COL1A2 Fibrillar collagen NC1 domain-containing protein, Cavia porcellus [H0VHD0]

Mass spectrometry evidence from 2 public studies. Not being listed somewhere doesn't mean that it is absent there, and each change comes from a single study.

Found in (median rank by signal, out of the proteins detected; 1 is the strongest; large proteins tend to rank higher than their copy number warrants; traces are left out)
  sclera | no. 96 of 6100 (1 study)
  cochlea | no. 210 of 1300 (1 study)
  choroid | no. 960 of 6700 (1 study)